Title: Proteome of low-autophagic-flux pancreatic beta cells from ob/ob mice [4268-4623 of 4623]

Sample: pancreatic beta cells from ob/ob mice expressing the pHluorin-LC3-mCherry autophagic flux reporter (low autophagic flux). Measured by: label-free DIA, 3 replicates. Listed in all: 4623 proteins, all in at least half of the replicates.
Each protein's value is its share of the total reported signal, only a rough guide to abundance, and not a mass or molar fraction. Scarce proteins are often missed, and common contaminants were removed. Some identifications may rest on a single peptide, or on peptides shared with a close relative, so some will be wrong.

* Iyd, Iodotyrosine deiodinase 1; 4.9 ppm
* Wwox, WW domain-containing oxidoreductase; 4.8 ppm
* Rpf2, Ribosome production factor 2 homolog; 4.8 ppm
* Ppip5k2, Inositol hexakisphosphate and diphosphoinositol-pentakisphosphate kinase 2; 4.8 ppm
* Cnnm2, Metal transporter CNNM2; 4.8 ppm
* TAF9/TAF9B, Transcription initiation factor TFIID subunit 9; 4.8 ppm
* Cds2, Phosphatidate cytidylyltransferase 2; 4.8 ppm
* NPRL3, GATOR1 complex protein NPRL3; 4.8 ppm
* Cab39l, Calcium-binding protein 39-like; 4.8 ppm
* Mindy2, Ubiquitin carboxyl-terminal hydrolase MINDY-2; 4.8 ppm
* Tspan6, Tetraspanin-6; 4.8 ppm
* Custos, Protein CUSTOS; 4.7 ppm
* Galnt14/Galnt16, Polypeptide N-acetylgalactosaminyltransferase 14; 4.7 ppm
* Acbd6, Acyl-CoA-binding domain-containing protein 6; 4.7 ppm
* SYF2, Pre-mRNA-splicing factor SYF2; 4.7 ppm
* Aldh16a1, Aldehyde dehydrogenase family 16 member A1; 4.7 ppm
* Sult2b1, Sulfotransferase 2B1; 4.7 ppm
* PDLIM1, PDZ and LIM domain protein 1; 4.7 ppm
* Snca/Sncb, Alpha-synuclein; 4.7 ppm
* ANAPC7, Anaphase-promoting complex subunit 7; 4.7 ppm
* Mapk8ip3, C-Jun-amino-terminal kinase-interacting protein 3; 4.7 ppm
* Atp9b, Probable phospholipid-transporting ATPase IIB; 4.7 ppm
* Map3k2, Mitogen-activated protein kinase kinase kinase 2; 4.7 ppm
* Mff, Mitochondrial fission factor; 4.6 ppm
* MRPS35, Small ribosomal subunit protein mS35; 4.6 ppm
* Znf512, Zinc finger protein 512; 4.6 ppm
* Apoe, Apolipoprotein E; 4.6 ppm
* Ranbp10, Ran-binding protein 10; 4.6 ppm
* FBXO21, F-box only protein 21; 4.6 ppm
* MOCS2, Molybdopterin synthase sulfur carrier subunit; 4.6 ppm
* Mrps7, Small ribosomal subunit protein uS7m; 4.6 ppm
* Aig1, Androgen-induced gene 1 protein; 4.6 ppm
* Sugp1, SURP and G-patch domain-containing protein 1; 4.6 ppm
* Dcakd, Dephospho-CoA kinase domain-containing protein; 4.6 ppm
* Pcyt1b, Choline-phosphate cytidylyltransferase B; 4.6 ppm
* Rbm7, RNA-binding protein 7; 4.5 ppm
* Casp3, Caspase-3; 4.5 ppm
* Terf2, Telomeric repeat-binding factor 2; 4.5 ppm
* Ibtk, Inhibitor of Bruton tyrosine kinase; 4.5 ppm
* Dclk2, Serine/threonine-protein kinase DCLK2; 4.5 ppm
* BGN, Biglycan; 4.5 ppm
* Nmd3, 60S ribosomal export protein NMD3; 4.4 ppm
* Rbm43, RNA-binding protein 43; 4.4 ppm
* F8a1, 40-kDa huntingtin-associated protein; 4.4 ppm
* Trmu, Mitochondrial tRNA-specific 2-thiouridylase 1; 4.4 ppm
* Reps2, RalBP1-associated Eps domain-containing protein 2; 4.4 ppm
* Mtfr1l, Mitochondrial fission regulator 1-like; 4.4 ppm
* Cetn2, Centrin-2; 4.4 ppm
* Rab11fip1, Rab11 family-interacting protein 1; 4.4 ppm
* Cops7b, COP9 signalosome complex subunit 7b; 4.4 ppm
* Rundc1, RUN domain-containing protein 1; 4.4 ppm
* Lgals8, Galectin-8; 4.4 ppm
* TIMM10, Mitochondrial import inner membrane translocase subunit Tim10; 4.4 ppm
* Wdr33, pre-mRNA 3' end processing protein WDR33; 4.4 ppm
* Fam210b, Protein FAM210B, mitochondrial; 4.4 ppm
* Tor2a, Prosalusin; 4.3 ppm
* Ada, Adenosine deaminase; 4.3 ppm
* Mrps27, Small ribosomal subunit protein mS27; 4.3 ppm
* Rbbp6, E3 ubiquitin-protein ligase RBBP6; 4.2 ppm
* PHAX, Phosphorylated adapter RNA export protein; 4.2 ppm
* GABARAPL2, Gamma-aminobutyric acid receptor-associated protein-like 2; 4.2 ppm
* Cwc22, Pre-mRNA-splicing factor CWC22 homolog; 4.2 ppm
* Hsd17b7, 3-keto-steroid reductase/17-beta-hydroxysteroid dehydrogenase 7; 4.2 ppm
* Marcksl1, MARCKS-related protein; 4.2 ppm
* Q8BN57, Protein C3orf33 homolog; 4.2 ppm
* NUMB, Protein numb homolog; 4.2 ppm
* Nbeal2, Neurobeachin-like protein 2; 4.2 ppm
* ADARB1, Double-stranded RNA-specific editase 1; 4.1 ppm
* Pdx1, Pancreas/duodenum homeobox protein 1; 4.1 ppm
* Ep300, Histone acetyltransferase p300; 4.1 ppm
* Pkig, cAMP-dependent protein kinase inhibitor gamma; 4.1 ppm
* Ston2, Stonin-2; 4.1 ppm
* Mindy1, Ubiquitin carboxyl-terminal hydrolase MINDY-1; 4.1 ppm
* DGKZ, Diacylglycerol kinase zeta; 4.1 ppm
* Adam9, Disintegrin and metalloproteinase domain-containing protein 9; 4 ppm
* Mrps21, Small ribosomal subunit protein bS21m; 4 ppm
* Acot8, Acyl-coenzyme A thioesterase 8; 3.9 ppm
* MRPL14, Large ribosomal subunit protein uL14m; 3.9 ppm
* BRD2, Bromodomain-containing protein 2; 3.9 ppm
* Dpy30, Protein dpy-30 homolog; 3.9 ppm
* Ambra1, Activating molecule in BECN1-regulated autophagy protein 1; 3.9 ppm
* POLD1, DNA polymerase delta catalytic subunit; 3.8 ppm
* Slc41a3, Solute carrier family 41 member 3; 3.8 ppm
* Cdk18, Cyclin-dependent kinase 18; 3.8 ppm
* Snx24, Sorting nexin-24; 3.8 ppm
* Oscp1, Protein OSCP1; 3.8 ppm
* ATG12, Ubiquitin-like protein ATG12; 3.7 ppm
* RNF40, E3 ubiquitin-protein ligase BRE1B; 3.7 ppm
* WDR45B, WD repeat domain phosphoinositide-interacting protein 3; 3.7 ppm
* Tlk1, Serine/threonine-protein kinase tousled-like 1; 3.7 ppm
* Tefm, Transcription elongation factor, mitochondrial; 3.6 ppm
* Clcn2, Chloride channel protein 2; 3.6 ppm
* THAP11, THAP domain-containing protein 11; 3.6 ppm
* Nol9, Polynucleotide 5'-hydroxyl-kinase NOL9; 3.6 ppm
* Gabpa, GA-binding protein alpha chain; 3.6 ppm
* STARD3, StAR-related lipid transfer protein 3; 3.6 ppm
* Trim33, E3 ubiquitin-protein ligase TRIM33; 3.5 ppm
* Rmnd1, Required for meiotic nuclear division protein 1 homolog; 3.5 ppm
* Zfand6, AN1-type zinc finger protein 6; 3.5 ppm
* Snx18, Sorting nexin-18; 3.5 ppm
* Elovl1, Very long chain fatty acid elongase 1; 3.5 ppm
* TPST1, Protein-tyrosine sulfotransferase 1; 3.5 ppm
* Usp20, Ubiquitin carboxyl-terminal hydrolase 20; 3.5 ppm
* Tsen34, tRNA-splicing endonuclease subunit Sen34; 3.5 ppm
* Srbd1, S1 RNA-binding domain-containing protein 1; 3.4 ppm
* Chd8, Chromodomain-helicase-DNA-binding protein 8; 3.4 ppm
* Ndc1, Nucleoporin NDC1; 3.4 ppm
* Mrpl16, Large ribosomal subunit protein uL16m; 3.4 ppm
* DPYS, Dihydropyrimidinase; 3.4 ppm
* DCUN1D5, DCN1-like protein 5; 3.4 ppm
* Fhip2b, FHF complex subunit HOOK-interacting protein 2B; 3.4 ppm
* Ap4s1, AP-4 complex subunit sigma-1; 3.4 ppm
* Mthfs, 5-formyltetrahydrofolate cyclo-ligase; 3.4 ppm
* Hgsnat, Heparan-alpha-glucosaminide N-acetyltransferase; 3.4 ppm
* Dhx40, Probable ATP-dependent RNA helicase DHX40; 3.4 ppm
* Nars2, Asparaginyl-tRNA synthetase; 3.3 ppm
* CTCF, Transcriptional repressor CTCF; 3.3 ppm
* MGAT5, Alpha-1,6-mannosylglycoprotein 6-beta-N-acetylglucosaminyltransferase A; 3.3 ppm
* Rgn, Regucalcin; 3.3 ppm
* Nfkbia, NF-kappa-B inhibitor alpha; 3.3 ppm
* EIF1B, Eukaryotic translation initiation factor 1b; 3.3 ppm
* Slc12a2, Solute carrier family 12 member 2; 3.3 ppm
* Sgpp1, Sphingosine-1-phosphate phosphatase 1; 3.2 ppm
* MED30, Mediator of RNA polymerase II transcription subunit 30; 3.2 ppm
* Nup188, Nucleoporin NUP188; 3.2 ppm
* Hopx, Homeodomain-only protein; 3.2 ppm
* MICAL2, [F-actin]-monooxygenase MICAL2; 3.2 ppm
* SLC36A4, Neutral amino acid uniporter 4; 3.2 ppm
* Pwp2, Periodic tryptophan protein 2 homolog; 3.2 ppm
* Tmem209, Transmembrane protein 209; 3.2 ppm
* EED, Polycomb protein EED; 3.2 ppm
* Parp9, Protein mono-ADP-ribosyltransferase PARP9; 3.1 ppm
* Glipr2, Golgi-associated plant pathogenesis-related protein 1; 3.1 ppm
* FOXO6/FOXO1, Forkhead box protein O6; 3.1 ppm
* Ahi1, Jouberin; 3.1 ppm
* Trim9, E3 ubiquitin-protein ligase TRIM9; 3.1 ppm
* Zfpl1, Zinc finger protein-like 1; 3 ppm
* Tap1, Antigen peptide transporter 1; 3 ppm
* Pgcka1, PDCD10 and GCKIII kinases-associated protein 1; 3 ppm
* Atrn, Attractin; 3 ppm
* Aars2, Alanine--tRNA ligase, mitochondrial; 3 ppm
* Mrpl32, Large ribosomal subunit protein bL32m; 3 ppm
* Snph, Syntaphilin; 3 ppm
* Ift81, Intraflagellar transport protein 81 homolog; 3 ppm
* Tdrd7, Tudor domain-containing protein 7; 3 ppm
* Rela, Transcription factor p65; 3 ppm
* Rsl24d1, Probable ribosome biogenesis protein RLP24; 2.9 ppm
* Bbs2, BBSome complex member BBS2; 2.9 ppm
* Slc7a8, Large neutral amino acids transporter small subunit 2; 2.9 ppm
* Pank1/Pank3, Pantothenate kinase 1; 2.9 ppm
* Vmp1, Vacuole membrane protein 1; 2.9 ppm
* Tanc1, Protein TANC1; 2.9 ppm
* Egln3/Egln1, Prolyl hydroxylase EGLN3; 2.8 ppm
* Mrps15, Small ribosomal subunit protein uS15m; 2.8 ppm
* Cep170b, Centrosomal protein of 170 kDa protein B; 2.8 ppm
* ZMAT2, Zinc finger matrin-type protein 2; 2.8 ppm
* Ikbkg, NF-kappa-B essential modulator; 2.8 ppm
* Slc6a17, Sodium-dependent neutral amino acid transporter SLC6A17; 2.8 ppm
* Exosc1, Exosome complex component CSL4; 2.8 ppm
* Ift70a2/Ift70b, Intraflagellar transport protein 70A2; 2.8 ppm
* Mepce, 7SK snRNA methylphosphate capping enzyme; 2.8 ppm
* Ppt1, Palmitoyl-protein thioesterase 1; 2.8 ppm
* Smcr8, Guanine nucleotide exchange protein SMCR8; 2.8 ppm
* Utp4, U3 small nucleolar RNA-associated protein 4 homolog; 2.7 ppm
* Tbc1d22a, TBC1 domain family member 22A; 2.7 ppm
* Meak7, MTOR-associated protein MEAK7; 2.7 ppm
* EXOSC6, Exosome complex component MTR3; 2.7 ppm
* Adat1, tRNA-specific adenosine deaminase 1; 2.7 ppm
* Rnf170, E3 ubiquitin-protein ligase RNF170; 2.7 ppm
* Yrdc, Threonylcarbamoyl-AMP synthase; 2.7 ppm
* Psmb9, Proteasome subunit beta type-9; 2.7 ppm
* Smpd3, Sphingomyelin phosphodiesterase 3; 2.7 ppm
* Sirt3, NAD-dependent protein deacetylase sirtuin-3; 2.7 ppm
* Tmem106b, Transmembrane protein 106B; 2.7 ppm
* Slc26a2, Sulfate transporter; 2.6 ppm
* Nxt2/Nxt1, NTF2-related export protein 2; 2.6 ppm
* SLC4A2, Anion exchange protein 2; 2.6 ppm
* Ccndbp1, Cyclin-D1-binding protein 1; 2.6 ppm
* Yy1, Transcriptional repressor protein YY1; 2.6 ppm
* Mib1, E3 ubiquitin-protein ligase MIB1; 2.6 ppm
* Ogfr, Opioid growth factor receptor; 2.6 ppm
* Sst, Somatostatin; 2.6 ppm
* Anapc2, Anaphase-promoting complex subunit 2; 2.5 ppm
* Ankmy2, Ankyrin repeat and MYND domain-containing protein 2; 2.5 ppm
* CNOT4, CCR4-NOT transcription complex subunit 4; 2.5 ppm
* Mau2, MAU2 chromatid cohesion factor homolog; 2.5 ppm
* Ube3b, Ubiquitin-protein ligase E3B; 2.5 ppm
* Fhip1b, FHF complex subunit HOOK-interacting protein 1B; 2.5 ppm
* Slx9, Ribosome biogenesis protein SLX9 homolog; 2.5 ppm
* Gtf2e1, General transcription factor IIE subunit 1; 2.4 ppm
* KDM6A, Lysine-specific demethylase 6A; 2.4 ppm
* Utp20, Small subunit processome component 20 homolog; 2.4 ppm
* Th, Tyrosine 3-monooxygenase; 2.4 ppm
* Actr5, Actin-related protein 5; 2.4 ppm
* MAP2K7, Dual specificity mitogen-activated protein kinase kinase 7; 2.4 ppm
* Dda1, DET1- and DDB1-associated protein 1; 2.4 ppm
* PHF6, PHD finger protein 6; 2.4 ppm
* Pnlip, Pancreatic triacylglycerol lipase; 2.3 ppm
* Mtres1, Mitochondrial transcription rescue factor 1; 2.3 ppm
* Prmt3, Protein arginine N-methyltransferase 3; 2.3 ppm
* Fgd6, FYVE, RhoGEF and PH domain-containing protein 6; 2.3 ppm
* Ctu2, Cytoplasmic tRNA 2-thiolation protein 2; 2.3 ppm
* Trmt11, tRNA (guanine(10)-N(2))-methyltransferase TRMT11; 2.2 ppm
* Aplp1, Amyloid beta precursor like protein 1; 2.2 ppm
* Xkr5, XK-related protein 5; 2.2 ppm
* Des, Desmin; 2.2 ppm
* Grk1, Rhodopsin kinase GRK1; 2.2 ppm
* Epb41l1, Band 4.1-like protein 1; 2.2 ppm
* Pcp4l1, Purkinje cell protein 4-like protein 1; 2.2 ppm
* Pard3, Partitioning defective 3 homolog; 2.2 ppm
* Lpin1, Phosphatidate phosphatase LPIN1; 2.1 ppm
* RAP2B, Ras-related protein Rap-2b; 2.1 ppm
* Gtf2e2, General transcription factor IIE subunit 2; 2.1 ppm
* Aspscr1, Tether containing UBX domain for GLUT4; 2.1 ppm
* Tmem245, Transmembrane protein 245; 2.1 ppm
* Ubr7, Putative E3 ubiquitin-protein ligase UBR7; 2.1 ppm
* Srek1ip1, Protein SREK1IP1; 2.1 ppm
* PPP1R12B, Protein phosphatase 1 regulatory subunit 12B; 2.1 ppm
* Tdrp, Testis development-related protein; 2.1 ppm
* Armcx1, Armadillo repeat-containing X-linked protein 1; 2.1 ppm
* Hpf1, Histone PARylation factor 1; 2 ppm
* Cnp, 2',3'-cyclic-nucleotide 3'-phosphodiesterase; 2 ppm
* Pum3, Pumilio homolog 3; 2 ppm
* Scaf1, Splicing factor, arginine/serine-rich 19; 2 ppm
* Ncoa3, Nuclear receptor coactivator 3; 2 ppm
* UBE2F, NEDD8-conjugating enzyme UBE2F; 2 ppm
* Zdbf2, DBF4-type zinc finger-containing protein 2 homolog; 2 ppm
* Ppp1r10, Serine/threonine-protein phosphatase 1 regulatory subunit 10; 2 ppm
* Dido1, Death-inducer obliterator 1; 2 ppm
* Ddx54, ATP-dependent RNA helicase DDX54; 2 ppm
* Riok1, Serine/threonine-protein kinase RIO1; 1.9 ppm
* Rbm19, Probable RNA-binding protein 19; 1.9 ppm
* Tbc1d10b, TBC1 domain family member 10B; 1.9 ppm
* Zfyve27, Protrudin; 1.9 ppm
* Slc35f6, Solute carrier family 35 member F6; 1.9 ppm
* Napb, Beta-soluble NSF attachment protein; 1.9 ppm
* Slirp, SRA stem-loop-interacting RNA-binding protein, mitochondrial; 1.9 ppm
* Sars2, Serine--tRNA ligase, mitochondrial; 1.9 ppm
* Wapl, Wings apart-like protein homolog; 1.9 ppm
* Gramd1c, Protein Aster-C; 1.9 ppm
* PHLDB2, Pleckstrin homology-like domain family B member 2; 1.8 ppm
* Zfand1, AN1-type zinc finger protein 1; 1.8 ppm
* Serpina7, Thyroxine-binding globulin; 1.8 ppm
* Phyh, Phytanoyl-CoA dioxygenase, peroxisomal; 1.8 ppm
* Znf598, E3 ubiquitin-protein ligase ZNF598; 1.8 ppm
* Dcaf5, DDB1- and CUL4-associated factor 5; 1.8 ppm
* Ints5, Integrator complex subunit 5; 1.8 ppm
* Fam174a, Membrane protein FAM174A; 1.8 ppm
* Unk, RING finger protein unkempt homolog; 1.7 ppm
* Klhdc4, Kelch domain-containing protein 4; 1.7 ppm
* Acvr1, Activin receptor type-1; 1.7 ppm
* Hmgn2, Non-histone chromosomal protein HMG-17; 1.7 ppm
* Znf800, Zinc finger protein 800; 1.7 ppm
* Zrsr2-ps1, U2 small nuclear ribonucleoprotein auxiliary factor 35 kDa subunit-related protein 2-like; 1.7 ppm
* Hace1, E3 ubiquitin-protein ligase HACE1; 1.7 ppm
* Tspyl4, Testis-specific Y-encoded-like protein 4; 1.7 ppm
* Wdr70, WD repeat-containing protein 70; 1.6 ppm
* Champ1, Chromosome alignment-maintaining phosphoprotein 1; 1.6 ppm
* Klhl22, Kelch-like protein 22; 1.6 ppm
* Akr1b8, Aldose reductase-related protein 2; 1.6 ppm
* Uba52, Ubiquitin-ribosomal protein eL40 fusion protein; 1.6 ppm
* Mmtag2, Multiple myeloma tumor-associated protein 2 homolog; 1.6 ppm
* Steep1, STING ER exit protein; 1.6 ppm
* SMIM11, Small integral membrane protein 11; 1.6 ppm
* Rfc3, Replication factor C subunit 3; 1.5 ppm
* Coq8a, Atypical kinase COQ8A, mitochondrial; 1.5 ppm
* Grb7, Growth factor receptor-bound protein 7; 1.5 ppm
* Dapl1, Death-associated protein-like 1; 1.5 ppm
* Gdf2, Growth/differentiation factor 2; 1.4 ppm
* Rnf5, E3 ubiquitin-protein ligase RNF5; 1.4 ppm
* Mrpl51, Large ribosomal subunit protein mL51; 1.4 ppm
* Sptlc2, Serine palmitoyltransferase 2; 1.4 ppm
* Adam22, Disintegrin and metalloproteinase domain-containing protein 22; 1.4 ppm
* Acap2, Arf-GAP with coiled-coil, ANK repeat and PH domain-containing protein 2; 1.4 ppm
* Cdc42bpa, Serine/threonine-protein kinase MRCK alpha; 1.4 ppm
* Tdp1, Tyrosyl-DNA phosphodiesterase 1; 1.4 ppm
* Ric8a, Chaperone Ric-8A; 1.4 ppm
* Tsc2, Tuberin; 1.4 ppm
* Akt3, RAC-gamma serine/threonine-protein kinase; 1.4 ppm
* Nmi, N-myc-interactor; 1.4 ppm
* Khdc4, KH homology domain-containing protein 4; 1.3 ppm
* Epn3, Epsin-3; 1.3 ppm
* ENTPD5, Nucleoside diphosphate phosphatase ENTPD5; 1.3 ppm
* Notch1, Neurogenic locus notch homolog protein 1; 1.3 ppm
* Mtcl1/Mtcl3, Microtubule cross-linking factor 1; 1.3 ppm
* CBLL1, E3 ubiquitin-protein ligase Hakai; 1.3 ppm
* Tbrg4, FAST kinase domain-containing protein 4; 1.3 ppm
* Apba1, Amyloid-beta A4 precursor protein-binding family A member 1; 1.3 ppm
* Nipa1, Magnesium transporter NIPA1; 1.3 ppm
* HERC2, E3 ubiquitin-protein ligase HERC2; 1.3 ppm
* Epg5, Ectopic P granules protein 5 homolog; 1.2 ppm
* St7, Suppressor of tumorigenicity 7 protein; 1.2 ppm
* Itsn1, Intersectin-1; 1.2 ppm
* RPS29, Small ribosomal subunit protein uS14; 1.2 ppm
* Ppil2, RING-type E3 ubiquitin-protein ligase PPIL2; 1.2 ppm
* Gpatch8, G patch domain-containing protein 8; 1.2 ppm
* Sdsl, Serine dehydratase-like; 1.2 ppm
* WDR82, WD repeat-containing protein 82; 1.2 ppm
* ST3GAL4, CMP-N-acetylneuraminate-beta-galactosamide-alpha-2,3-sialyltransferase 4; 1.2 ppm
* P3h1, Prolyl 3-hydroxylase 1; 1.1 ppm
* SAP18, Histone deacetylase complex subunit SAP18; 1.1 ppm
* BRAP, BRCA1-associated protein; 1.1 ppm
* Ap5z1, AP-5 complex subunit zeta-1; 1.1 ppm
* Polr3c, DNA-directed RNA polymerase III subunit RPC3; 1.1 ppm
* MCM7, DNA replication licensing factor MCM7; 1.1 ppm
* Sharpin, Sharpin; 1.1 ppm
* Ip6k1, Inositol hexakisphosphate kinase 1; 1.1 ppm
* Bbs4, BBSome complex member BBS4; 1.1 ppm
* Txn2, Thioredoxin, mitochondrial; 1.1 ppm
* Ugdh, UDP-glucose 6-dehydrogenase; 1 ppm
* Mthfr, Methylenetetrahydrofolate reductase (NADPH); 1 ppm
* Bcam, Basal cell adhesion molecule; 1 ppm
* Irs2, Insulin receptor substrate 2; 1 ppm
* Xkr7, XK-related protein 7; 0.99 ppm
* VPS37C, Vacuolar protein sorting-associated protein 37C; 0.98 ppm
* Bltp3b, Bridge-like lipid transfer protein family member 3B; 0.93 ppm
* Lancl3, LanC-like protein 3; 0.92 ppm
* Znf516, Zinc finger protein 516; 0.91 ppm
* Fmn2, Formin-2; 0.89 ppm
* Bod1l, Biorientation of chromosomes in cell division protein 1-like 1; 0.89 ppm
* GNG4, Guanine nucleotide-binding protein G(I)/G(S)/G(O) subunit gamma-4; 0.88 ppm
* APBB2, Amyloid beta precursor protein binding family B member 2; 0.88 ppm
* Nop16, Nucleolar protein 16; 0.87 ppm
* Rnf25, E3 ubiquitin-protein ligase RNF25; 0.86 ppm
* Kcmf1, E3 ubiquitin-protein ligase KCMF1; 0.85 ppm
* Spag1, Sperm-associated antigen 1; 0.81 ppm
* Casc3, Protein CASC3; 0.81 ppm
* Dnmt3a, DNA (cytosine-5)-methyltransferase 3A; 0.73 ppm
* Bag3, BAG family molecular chaperone regulator 3; 0.72 ppm
* Rps19bp1, Active regulator of SIRT1; 0.72 ppm
* Sh2b1, SH2B adapter protein 1; 0.72 ppm
* mt-Co3, Cytochrome c oxidase subunit 3; 0.71 ppm
* FUNDC1, FUN14 domain-containing protein 1; 0.68 ppm
* TSPAN2, Tetraspanin-2; 0.66 ppm
* Plcg2, 1-phosphatidylinositol 4,5-bisphosphate phosphodiesterase gamma-2; 0.64 ppm
* Mt1, Metallothionein-1; 0.63 ppm
* Zc3hc1, Zinc finger C3HC-type protein 1; 0.62 ppm
* Mrps11, Small ribosomal subunit protein uS11m; 0.62 ppm
* Cep68, Centrosomal protein of 68 kDa; 0.59 ppm
* Gemin8, Gem-associated protein 8; 0.57 ppm
* Msl1, Male-specific lethal 1 homolog; 0.56 ppm
* AREL1, Apoptosis-resistant E3 ubiquitin protein ligase 1; 0.52 ppm
* Manbal, Protein MANBAL; 0.52 ppm
* Zyx, Zyxin; 0.51 ppm
* Setd2, Histone-lysine N-methyltransferase SETD2; 0.49 ppm
* Agtpbp1, Cytosolic carboxypeptidase 1; 0.48 ppm
* Ints12, Integrator complex subunit 12; 0.47 ppm
* COL6A2, Collagen alpha-2(VI) chain; 0.45 ppm
* Prmt7, Protein arginine N-methyltransferase 7; 0.4 ppm
* Lztr1, Leucine-zipper-like transcriptional regulator 1; 0.4 ppm
* Wnk2, Serine/threonine-protein kinase WNK2; 0.35 ppm
* Heatr3, HEAT repeat-containing protein 3; 0.33 ppm
* Nasp, Nuclear autoantigenic sperm protein; 0.3 ppm
* Ppip5k1/Ppip5k2, Inositol hexakisphosphate and diphosphoinositol-pentakisphosphate kinase 1; 0.29 ppm
* Mt3, Metallothionein-3; 0.29 ppm
* Rbmx2, RNA-binding motif protein, X-linked 2; 0.26 ppm